**PDZ and LIM domain 4 (PDLIM4), Sus scrofa [F1RJV5]**

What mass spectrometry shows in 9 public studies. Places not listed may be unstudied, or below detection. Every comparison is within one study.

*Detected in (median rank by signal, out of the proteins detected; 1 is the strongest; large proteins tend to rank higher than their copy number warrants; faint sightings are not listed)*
• right atrium [rank 1800 of 5200 (1 study)]
• liver [rank 1900 of 5600 (1 study)]
• right ventricle [rank 1900 of 5000 (1 study)]
• left atrium [rank 1900 of 5200 (1 study)]
• left ventricle [rank 1900 of 5000 (1 study)]
• longissimus dorsi muscle [rank 2000 of 5100 (1 study)]
• endometrium [rank 2100 of 5100 (1 study)]
• heart [rank 1600 of 2400 (1 study)]
• caudate nucleus [rank 2300 of 5100 (1 study)]
• skeletal muscle [rank 1900 of 3000 (1 study)]
• cerebral cortex [rank 2600 of 4600 (1 study)]
• lung [rank 3000 of 4600 (1 study)]
• pancreas [rank 3800 of 6000 (1 study)]

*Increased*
• skeletal muscle (tibialis cranialis) of 3.5-month-old pigs | Duchenne muscular dystrophy model (DMD exon 52 deletion) vs wild type | 2.5-fold (n=3)

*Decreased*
• longissimus dorsi muscle of large-body Lijiang pigs | 6 months vs 0 months old, large-body Lijiang pigs | 2.2-fold (n=3)
• longissimus dorsi muscle of small-body Lijiang pigs | 6 months vs 0 months old, small-body Lijiang pigs | 3.3-fold (n=3)